Title: Proteins in decellularized heart extracellular matrix from young mice [1-93 of 2621]

Hearts from 2-month-old mice were sliced and decellularized with sodium deoxycholate and DNase I, leaving a scaffold meant to keep the native extracellular matrix. The scaffold was then extracted in urea, thiourea and SDS and analysed by mass spectrometry with isobaric tandem mass tags. Such scaffolds were used to grow cardiac fibroblasts and study how matrix composition and stiffness influence their behaviour.

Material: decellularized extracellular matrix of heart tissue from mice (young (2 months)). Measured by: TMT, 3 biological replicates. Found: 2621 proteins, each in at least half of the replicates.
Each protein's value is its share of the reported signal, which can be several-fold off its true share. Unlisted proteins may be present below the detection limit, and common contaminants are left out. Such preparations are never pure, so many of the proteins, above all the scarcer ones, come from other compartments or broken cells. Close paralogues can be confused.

{"rank": 1, "symbol": "Ttn", "accession": "A2ASS6", "protein": "Titin", "share (ppm)": 300000, "known location": "cytoplasm and nucleus"}
{"rank": 2, "symbol": "Myh6", "accession": "Q02566", "protein": "Myosin-6", "share (ppm)": 230000, "known location": "cytoplasm and myofibril"}
{"rank": 3, "symbol": "Atp5f1a", "accession": "Q03265", "protein": "ATP synthase F(1) complex subunit alpha, mitochondrial", "share (ppm)": 13000, "known location": "mitochondrion and cell membrane"}
{"rank": 4, "symbol": "Obscn", "accession": "A2AAJ9", "protein": "Obscurin", "share (ppm)": 12000, "known location": "cytoplasm and myofibril"}
{"rank": 5, "symbol": "Actc1", "accession": "P68033", "protein": "Actin, alpha cardiac muscle 1", "share (ppm)": 12000, "known location": "cytoplasm and cytoskeleton"}
{"rank": 6, "symbol": "Mybpc3", "accession": "O70468", "protein": "Myosin-binding protein C, cardiac-type", "share (ppm)": 11000, "known location": ""}
{"rank": 7, "symbol": "Atp2a2", "accession": "O55143", "protein": "Sarcoplasmic/endoplasmic reticulum calcium ATPase 2", "share (ppm)": 10000, "known location": "endoplasmic reticulum and sarcoplasmic reticulum membrane"}
{"rank": 8, "symbol": "Slc25a4", "accession": "P48962", "protein": "ADP/ATP translocase 1", "share (ppm)": 9800, "known location": "mitochondrion and membrane"}
{"rank": 9, "symbol": "Plec", "accession": "Q9QXS1", "protein": "Plectin", "share (ppm)": 7500, "known location": "cytoplasm and cytoskeleton"}
{"rank": 10, "symbol": "Atp5f1b", "accession": "P56480", "protein": "ATP synthase F(1) complex catalytic subunit beta, mitochondrial", "share (ppm)": 6100, "known location": "mitochondrion"}
{"rank": 11, "symbol": "Dsp", "accession": "E9Q557", "protein": "Desmoplakin", "share (ppm)": 6000, "known location": "cell junction and desmosome"}
{"rank": 12, "symbol": "Myom1", "accession": "Q62234", "protein": "Myomesin-1", "share (ppm)": 5800, "known location": "cytoplasm and myofibril"}
{"rank": 13, "symbol": "Hadha", "accession": "Q8BMS1", "protein": "Trifunctional enzyme subunit alpha, mitochondrial", "share (ppm)": 5300, "known location": "mitochondrion"}
{"rank": 14, "symbol": "Hadhb", "accession": "Q99JY0", "protein": "Trifunctional enzyme subunit beta, mitochondrial", "share (ppm)": 5000, "known location": "mitochondrion and endoplasmic reticulum"}
{"rank": 15, "symbol": "Fbn1", "accession": "Q61554", "protein": "Fibrillin-1", "share (ppm)": 5000, "known location": "secreted and extracellular space"}
{"rank": 16, "symbol": "Atp5f1c", "accession": "Q91VR2", "protein": "ATP synthase F(1) complex subunit gamma, mitochondrial", "share (ppm)": 4800, "known location": "mitochondrion"}
{"rank": 17, "symbol": "Vdac1", "accession": "Q60932", "protein": "Non-selective voltage-gated ion channel VDAC1", "share (ppm)": 4400, "known location": "mitochondrion and cell membrane"}
{"rank": 18, "symbol": "Idh2", "accession": "P54071", "protein": "Isocitrate dehydrogenase [NADP], mitochondrial", "share (ppm)": 4200, "known location": "mitochondrion"}
{"rank": 19, "symbol": "Flnc", "accession": "Q8VHX6", "protein": "Filamin-C", "share (ppm)": 4100, "known location": "cytoplasm and membrane"}
{"rank": 20, "symbol": "Ryr2", "accession": "E9Q401", "protein": "Ryanodine receptor 2", "share (ppm)": 3500, "known location": "sarcoplasmic reticulum membrane"}
{"rank": 21, "symbol": "Aco2", "accession": "Q99KI0", "protein": "Aconitate hydratase, mitochondrial", "share (ppm)": 3400, "known location": "mitochondrion"}
{"rank": 22, "symbol": "Slc25a3", "accession": "Q8VEM8", "protein": "Solute carrier family 25 member 3", "share (ppm)": 3400, "known location": "mitochondrion"}
{"rank": 23, "symbol": "Vdac3", "accession": "Q60931", "protein": "Non-selective voltage-gated ion channel VDAC3", "share (ppm)": 3300, "known location": "mitochondrion and membrane"}
{"rank": 24, "symbol": "Des", "accession": "P31001", "protein": "Desmin", "share (ppm)": 3300, "known location": "cytoplasm and myofibril"}
{"rank": 25, "symbol": "Sucla2", "accession": "Q9Z2I9", "protein": "Succinate--CoA ligase [ADP-forming] subunit beta, mitochondrial", "share (ppm)": 3200, "known location": "mitochondrion"}
{"rank": 26, "symbol": "Rps3", "accession": "P62908", "protein": "Small ribosomal subunit protein uS3", "share (ppm)": 3200, "known location": "cytoplasm and nucleus"}
{"rank": 27, "symbol": "Col6a1", "accession": "Q04857", "protein": "Collagen alpha-1(VI) chain", "share (ppm)": 3000, "known location": "secreted and extracellular space"}
{"rank": 28, "symbol": "Gapdh", "accession": "P16858", "protein": "Glyceraldehyde-3-phosphate dehydrogenase", "share (ppm)": 2900, "known location": "cytoplasm and cytosol"}
{"rank": 29, "symbol": "Hspg2", "accession": "Q05793", "protein": "Basement membrane-specific heparan sulfate proteoglycan core protein", "share (ppm)": 2600, "known location": "secreted and extracellular space"}
{"rank": 30, "symbol": "Acat1", "accession": "Q8QZT1", "protein": "Acetyl-CoA acetyltransferase, mitochondrial", "share (ppm)": 2600, "known location": "mitochondrion"}
{"rank": 31, "symbol": "Phb2", "accession": "O35129", "protein": "Prohibitin-2", "share (ppm)": 2500, "known location": "mitochondrion and cytoplasm"}
{"rank": 32, "symbol": "Immt", "accession": "Q8CAQ8", "protein": "MICOS complex subunit Mic60", "share (ppm)": 2400, "known location": "mitochondrion"}
{"rank": 33, "symbol": "Atp5pb", "accession": "Q9CQQ7", "protein": "ATP synthase peripheral stalk subunit b, mitochondrial", "share (ppm)": 2400, "known location": "mitochondrion"}
{"rank": 34, "symbol": "Col6a2", "accession": "Q02788", "protein": "Collagen alpha-2(VI) chain", "share (ppm)": 2400, "known location": "secreted and extracellular space"}
{"rank": 35, "symbol": "Col1a2", "accession": "Q01149", "protein": "Collagen alpha-2(I) chain", "share (ppm)": 2300, "known location": "secreted and extracellular space"}
{"rank": 36, "symbol": "Atp5po", "accession": "Q9DB20", "protein": "ATP synthase peripheral stalk subunit OSCP, mitochondrial", "share (ppm)": 2300, "known location": "mitochondrion"}
{"rank": 37, "symbol": "H4c1", "accession": "P62806", "protein": "Histone H4", "share (ppm)": 2200, "known location": "nucleus and chromosome"}
{"rank": 38, "symbol": "Dmd", "accession": "P11531", "protein": "Dystrophin", "share (ppm)": 2100, "known location": "cell membrane and sarcolemma"}
{"rank": 39, "symbol": "Oxct1", "accession": "Q9D0K2", "protein": "Succinyl-CoA:3-ketoacid coenzyme A transferase 1, mitochondrial", "share (ppm)": 2100, "known location": "mitochondrion"}
{"rank": 40, "symbol": "Dync1h1", "accession": "Q9JHU4", "protein": "Cytoplasmic dynein 1 heavy chain 1", "share (ppm)": 2000, "known location": "cytoplasm and cytoskeleton"}
{"rank": 41, "symbol": "Lama2", "accession": "Q60675", "protein": "Laminin subunit alpha-2", "share (ppm)": 2000, "known location": "secreted and extracellular space"}
{"rank": 42, "symbol": "Acsl1", "accession": "P41216", "protein": "Long-chain-fatty-acid--CoA ligase 1", "share (ppm)": 2000, "known location": "mitochondrion and peroxisome"}
{"rank": 43, "symbol": "Ndufa10", "accession": "Q99LC3", "protein": "NADH dehydrogenase [ubiquinone] 1 alpha subcomplex subunit 10, mitochondrial", "share (ppm)": 1900, "known location": "mitochondrion"}
{"rank": 44, "symbol": "Uqcrc2", "accession": "Q9DB77", "protein": "Cytochrome b-c1 complex subunit 2, mitochondrial", "share (ppm)": 1900, "known location": "mitochondrion"}
{"rank": 45, "symbol": "Acadvl", "accession": "P50544", "protein": "Very long-chain specific acyl-CoA dehydrogenase, mitochondrial", "share (ppm)": 1800, "known location": "mitochondrion"}
{"rank": 46, "symbol": "H2bc9", "accession": "Q64478", "protein": "Histone H2B type 1-H", "share (ppm)": 1800, "known location": "nucleus and chromosome"}
{"rank": 47, "symbol": "Tufm", "accession": "Q8BFR5", "protein": "Elongation factor Tu, mitochondrial", "share (ppm)": 1800, "known location": "mitochondrion"}
{"rank": 48, "symbol": "Fgb", "accession": "Q8K0E8", "protein": "Fibrinogen beta chain", "share (ppm)": 1700, "known location": "secreted"}
{"rank": 49, "symbol": "Fga", "accession": "E9PV24", "protein": "Fibrinogen alpha chain", "share (ppm)": 1700, "known location": "secreted"}
{"rank": 50, "symbol": "Vcl", "accession": "Q64727", "protein": "Vinculin", "share (ppm)": 1700, "known location": "cell membrane and cell junction"}
{"rank": 51, "symbol": "Eef1a2", "accession": "P62631", "protein": "Elongation factor 1-alpha 2", "share (ppm)": 1700, "known location": "endoplasmic reticulum"}
{"rank": 52, "symbol": "Acadm", "accession": "P45952", "protein": "Medium-chain specific acyl-CoA dehydrogenase, mitochondrial", "share (ppm)": 1700, "known location": "mitochondrion"}
{"rank": 53, "symbol": "Ndufa4", "accession": "Q62425", "protein": "Cytochrome c oxidase subunit NDUFA4", "share (ppm)": 1600, "known location": "mitochondrion"}
{"rank": 54, "symbol": "Col1a1", "accession": "P11087", "protein": "Collagen alpha-1(I) chain", "share (ppm)": 1600, "known location": "secreted and extracellular space"}
{"rank": 55, "symbol": "Fgg", "accession": "Q8VCM7", "protein": "Fibrinogen gamma chain", "share (ppm)": 1600, "known location": "secreted"}
{"rank": 56, "symbol": "Suclg1", "accession": "Q9WUM5", "protein": "Succinate--CoA ligase [ADP/GDP-forming] subunit alpha, mitochondrial", "share (ppm)": 1500, "known location": "mitochondrion"}
{"rank": 57, "symbol": "Pgk1", "accession": "P09411", "protein": "Phosphoglycerate kinase 1", "share (ppm)": 1500, "known location": "cytoplasm and cytosol"}
{"rank": 58, "symbol": "Hspa8", "accession": "P63017", "protein": "Heat shock cognate 71 kDa protein", "share (ppm)": 1500, "known location": "cytoplasm and melanosome"}
{"rank": 59, "symbol": "Sptan1", "accession": "P16546", "protein": "Spectrin alpha chain, non-erythrocytic 1", "share (ppm)": 1500, "known location": "cytoplasm and cytoskeleton"}
{"rank": 60, "symbol": "Sdha", "accession": "Q8K2B3", "protein": "Succinate dehydrogenase [ubiquinone] flavoprotein subunit, mitochondrial", "share (ppm)": 1400, "known location": "mitochondrion"}
{"rank": 61, "symbol": "Vdac2", "accession": "Q60930", "protein": "Non-selective voltage-gated ion channel VDAC2", "share (ppm)": 1400, "known location": "mitochondrion and membrane"}
{"rank": 62, "symbol": "Sptbn1", "accession": "Q62261", "protein": "Spectrin beta chain, non-erythrocytic 1", "share (ppm)": 1400, "known location": "cytoplasm and cytoskeleton"}
{"rank": 63, "symbol": "Atp5f1e", "accession": "P56382", "protein": "ATP synthase F(1) complex subunit epsilon, mitochondrial", "share (ppm)": 1400, "known location": "mitochondrion"}
{"rank": 64, "symbol": "Slc25a5", "accession": "P51881", "protein": "ADP/ATP translocase 2", "share (ppm)": 1400, "known location": "mitochondrion and membrane"}
{"rank": 65, "symbol": "Tcap", "accession": "O70548", "protein": "Telethonin", "share (ppm)": 1400, "known location": "cytoplasm and myofibril"}
{"rank": 66, "symbol": "Actn2", "accession": "Q9JI91", "protein": "Alpha-actinin-2", "share (ppm)": 1300, "known location": "cytoplasm and myofibril"}
{"rank": 67, "symbol": "Cs", "accession": "Q9CZU6", "protein": "Citrate synthase, mitochondrial", "share (ppm)": 1300, "known location": "mitochondrion"}
{"rank": 68, "symbol": "Slc25a12", "accession": "Q8BH59", "protein": "Electrogenic aspartate/glutamate antiporter SLC25A12, mitochondrial", "share (ppm)": 1300, "known location": "mitochondrion"}
{"rank": 69, "symbol": "Rpl7a", "accession": "P12970", "protein": "Large ribosomal subunit protein eL8", "share (ppm)": 1300, "known location": "cytoplasm"}
{"rank": 70, "symbol": "Nebl", "accession": "Q0II04", "protein": "Nebulette", "share (ppm)": 1300, "known location": "cytoplasm"}
{"rank": 71, "symbol": "Lamc1", "accession": "P02468", "protein": "Laminin subunit gamma-1", "share (ppm)": 1300, "known location": "secreted and extracellular space"}
{"rank": 72, "symbol": "Plin4", "accession": "O88492", "protein": "Perilipin-4", "share (ppm)": 1200, "known location": "cell membrane and cytoplasm"}
{"rank": 73, "symbol": "Aldoa", "accession": "P05064", "protein": "Fructose-bisphosphate aldolase A", "share (ppm)": 1200, "known location": "cytoplasm and myofibril"}
{"rank": 74, "symbol": "Slc25a13", "accession": "Q9QXX4", "protein": "Electrogenic aspartate/glutamate antiporter SLC25A13, mitochondrial", "share (ppm)": 1200, "known location": "mitochondrion"}
{"rank": 75, "symbol": "Acads", "accession": "Q07417", "protein": "Short-chain specific acyl-CoA dehydrogenase, mitochondrial", "share (ppm)": 1200, "known location": "mitochondrion"}
{"rank": 76, "symbol": "Myh7", "accession": "Q91Z83", "protein": "Myosin-7", "share (ppm)": 1200, "known location": "cytoplasm and myofibril"}
{"rank": 77, "symbol": "Uqcrc1", "accession": "Q9CZ13", "protein": "Cytochrome b-c1 complex subunit 1, mitochondrial", "share (ppm)": 1200, "known location": "mitochondrion"}
{"rank": 78, "symbol": "Fh", "accession": "P97807", "protein": "Fumarate hydratase, mitochondrial", "share (ppm)": 1200, "known location": "mitochondrion and cytoplasm"}
{"rank": 79, "symbol": "Pdha1", "accession": "P35486", "protein": "Pyruvate dehydrogenase E1 component subunit alpha, somatic form, mitochondrial", "share (ppm)": 1200, "known location": "mitochondrion"}
{"rank": 80, "symbol": "Myh11", "accession": "O08638", "protein": "Myosin-11", "share (ppm)": 1200, "known location": "melanosome and cytoplasm"}
{"rank": 81, "symbol": "Rps23", "accession": "P62267", "protein": "Small ribosomal subunit protein uS12", "share (ppm)": 1200, "known location": "cytoplasm and cytosol"}
{"rank": 82, "symbol": "Lamb2", "accession": "Q61292", "protein": "Laminin subunit beta-2", "share (ppm)": 1200, "known location": "secreted and extracellular space"}
{"rank": 83, "symbol": "Crat", "accession": "P47934", "protein": "Carnitine O-acetyltransferase", "share (ppm)": 1200, "known location": "endoplasmic reticulum and peroxisome"}
{"rank": 84, "symbol": "Rpl11", "accession": "Q9CXW4", "protein": "Large ribosomal subunit protein uL5", "share (ppm)": 1100, "known location": "nucleus and nucleolus"}
{"rank": 85, "symbol": "Cycs", "accession": "P62897", "protein": "Cytochrome c, somatic", "share (ppm)": 1100, "known location": "mitochondrion"}
{"rank": 86, "symbol": "Pygm", "accession": "Q9WUB3", "protein": "Glycogen phosphorylase, muscle form", "share (ppm)": 1100, "known location": ""}
{"rank": 87, "symbol": "Col6a6", "accession": "Q8C6K9", "protein": "Collagen alpha-6(VI) chain", "share (ppm)": 1100, "known location": "secreted and extracellular space"}
{"rank": 88, "symbol": "Msn", "accession": "P26041", "protein": "Moesin", "share (ppm)": 1100, "known location": "cell membrane and cytoplasm"}
{"rank": 89, "symbol": "Tgm2", "accession": "P21981", "protein": "Protein-glutamine gamma-glutamyltransferase 2", "share (ppm)": 1000, "known location": "cytoplasm and cytosol"}
{"rank": 90, "symbol": "Lamb1", "accession": "P02469", "protein": "Laminin subunit beta-1", "share (ppm)": 1000, "known location": "secreted and extracellular space"}
{"rank": 91, "symbol": "Ogdh", "accession": "Q60597", "protein": "2-oxoglutarate dehydrogenase complex component E1", "share (ppm)": 1000, "known location": "mitochondrion and nucleus"}
{"rank": 92, "symbol": "Acta2", "accession": "P62737", "protein": "Actin, aortic smooth muscle", "share (ppm)": 1000, "known location": "cytoplasm and cytoskeleton"}
{"rank": 93, "symbol": "Ndufa9", "accession": "Q9DC69", "protein": "NADH dehydrogenase [ubiquinone] 1 alpha subcomplex subunit 9, mitochondrial", "share (ppm)": 1000, "known location": "mitochondrion"}

Sarcomeric proteins such as titin and cardiac myosin-6 lead the list, with cardiac actin, myosin-binding protein C, mitochondrial ATP synthase and fatty-acid oxidation enzymes also among the most abundant. This shows that decellularization left much cardiomyocyte material behind. Matrix components such as fibrillin-1, collagen VI, collagen I, perlecan and laminin alpha-2 are present at lower levels, and fibrinogen chains point to retained blood. Values are shares of the total signal, not absolute amounts.